== Plasmodium falciparum Uncharacterized protein MAL13P1.336 (MAL13P1.336) [Q8ID39] ==

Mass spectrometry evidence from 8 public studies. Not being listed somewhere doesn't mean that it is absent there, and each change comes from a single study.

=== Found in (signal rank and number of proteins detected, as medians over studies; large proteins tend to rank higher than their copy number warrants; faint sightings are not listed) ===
cultured cells: rank 450 of 3800 (2 studies, 400 to 500)
asexual blood stage (Plasmodium falciparum with Homo sapiens): rank 920 of 5900 (1 study)
gametocytes: rank 770 of 3300 (2 studies, 470 to 1100)
ookinetes: rank 550 of 1400 (1 study)
stage V gametocytes: rank 780 of 2300 (1 study)

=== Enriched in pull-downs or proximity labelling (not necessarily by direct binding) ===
PfAP2-P-3HA pull-down vs control pull-down, in anti-HA immunoprecipitates from Plasmodium falciparum DiCre clone II3 parasites in human erythrocytes at 16 h post-invasion: 2.2x (n=3)
PfSAMS-GFP-BirA pull-down vs wild-type NF54 control pull-down, in streptavidin pull-downs from schizont-stage Plasmodium falciparum NF54 parasites cultured in human erythrocytes: quantified only in PfSAMS BioID (n=3)